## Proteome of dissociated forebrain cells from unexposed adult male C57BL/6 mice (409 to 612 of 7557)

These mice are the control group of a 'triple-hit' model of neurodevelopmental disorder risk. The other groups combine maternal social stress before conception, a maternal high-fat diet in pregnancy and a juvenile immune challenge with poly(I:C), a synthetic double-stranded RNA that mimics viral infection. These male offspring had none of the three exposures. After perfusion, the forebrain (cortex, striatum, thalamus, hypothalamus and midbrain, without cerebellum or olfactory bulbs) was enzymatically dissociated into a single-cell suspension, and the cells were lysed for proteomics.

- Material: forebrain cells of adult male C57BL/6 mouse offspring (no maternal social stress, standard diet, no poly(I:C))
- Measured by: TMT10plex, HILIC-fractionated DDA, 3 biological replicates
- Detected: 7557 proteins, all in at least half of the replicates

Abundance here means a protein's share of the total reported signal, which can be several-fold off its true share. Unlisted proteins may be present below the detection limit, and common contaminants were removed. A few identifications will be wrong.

gene,amount (%)
Pfkp,0.051
Ddb1,0.051
Hexb,0.051
Cfl2,0.05
Rap1a,0.05
Ptbp1,0.05
Sfn,0.05
Stmn1,0.05
Gnai2,0.05
Tppp3,0.05
Samm50,0.05
Ppp2r1a,0.05
Itpr1,0.05
Acsbg1,0.05
Clic6,0.05
Hdgf,0.05
Nup93,0.05
Uba2,0.05
Iars2,0.049
Dock9,0.049
Rock2,0.049
Eci1,0.049
Pgm2,0.049
Alb,0.049
Atp2b1,0.049
Lasp1,0.049
Cct4,0.049
Cyb5r3,0.049
Phb1,0.049
Khsrp,0.049
Pgd,0.049
Rap1gds1,0.049
Abcc4,0.049
Dmxl2,0.048
Myl6,0.048
Sf3b2,0.048
Rps13,0.048
Calb2,0.048
Uqcrfs1,0.048
Afdn,0.048
Rpl17,0.048
Adss1,0.048
Plcb1,0.047
Marcks,0.047
Actc1/Acta1,0.047
Smarcc2,0.047
Trim28,0.047
Clip1,0.047
Ddx17,0.047
Smarca5,0.047
Cat,0.047
Camk2a,0.047
Myo1b,0.047
Aco1,0.047
Hspa12b,0.047
Adk,0.047
Ola1,0.046
Klc1,0.046
Pccb,0.046
Itga6,0.046
Atp5f1d,0.046
Nomo1,0.046
Ehd2,0.046
Selenbp1/Selenbp2,0.046
Decr1,0.046
Hmgn2,0.046
Cadps,0.046
Uqcrc2,0.046
Dlst,0.046
St13,0.046
Dars1,0.046
Septin11,0.046
Enpep,0.046
Clta,0.046
Cavin2,0.046
Hspa12a,0.046
Sod1,0.045
Sorbs1,0.045
Aldh9a1,0.045
Rps3a,0.045
Map2,0.045
Dctn2,0.045
Copb1,0.045
Eml1,0.045
Ehd4,0.045
Eef1d,0.045
Atp5pd,0.045
Dbi,0.045
Tmsb4x,0.045
Atp6v0d1,0.045
Nudc,0.045
Myo18a,0.045
Etfdh,0.044
Cyc1,0.044
Vps13c,0.044
Upf1,0.044
Hip1,0.044
Cbr1,0.044
Mecp2,0.044
Ap2a2,0.044
Arcn1,0.044
Asah1,0.044
Atp6v1e1,0.044
Ppp3ca,0.044
Por,0.044
Thop1,0.044
Arf1/Arf3,0.044
S100b,0.043
Itgb1,0.043
Rps19,0.043
Gatd3,0.043
Tor1aip1,0.043
Vdac3,0.043
Erlin2,0.043
Ccar2,0.043
Rps4x,0.043
Usp9x,0.043
H2az2/H2az1,0.043
Rab7a,0.043
Xpo1,0.043
Akr1a1,0.043
Itpr3,0.043
Oxr1,0.043
Vwa5a,0.043
Ruvbl2,0.043
Ckap4,0.043
Safb,0.043
Ivd,0.043
Slc4a4,0.042
Bsn,0.042
Ccdc141,0.042
Rpl13,0.042
Tomm70,0.042
Ap3d1,0.042
Atic,0.042
Dync2h1,0.042
Mtdh,0.042
Ndufa9,0.042
Rpl5,0.042
Samhd1,0.042
Pitpna,0.042
Crmp1,0.042
Srcin1,0.041
H1-4,0.041
Vwa8,0.041
Hnrnpd,0.041
Eif5a,0.041
Psma1,0.041
Rab10,0.041
Capn2,0.041
Rps6ka1,0.041
Hadh,0.041
Cttn,0.041
Prkcsh,0.041
Srrm2,0.041
Ogdhl,0.041
Lonp1,0.041
Csrp1,0.041
Eif4g1,0.041
Vapa,0.041
Gstp1/Gstp2,0.041
Rps6,0.041
Atp5f1c,0.041
Rpl23a,0.041
Fkbp4,0.041
Nherf1,0.041
Rbbp7,0.041
Rack1,0.041
Psmc5,0.04
Ndrg2,0.04
Acaca,0.04
Snx2,0.04
Des,0.04
Ddx23,0.04
Pdlim5,0.04
Supt16h,0.04
Hspa1a/Hspa1b,0.04
Prkacb,0.04
Myo7a,0.04
Cpt1a,0.04
Cox4i1,0.04
Ctnnb1,0.04
Cct7,0.04
Eps15l1,0.04
Pdha1,0.04
Septin8,0.04
Chchd3,0.04
Gnao1,0.039
Clic1,0.039
Ncam1,0.039
Sncg,0.039
Atp6v1b2,0.039
Atp6v0a1,0.039
Eif4g2,0.039
Tst,0.039
Arhgdib,0.039
Bin1,0.039
Atp1b3,0.039
Ndufa10,0.039
Atp8a1,0.039
Ppa2,0.039
Sqor,0.039
Usp7,0.039
Ttr,0.039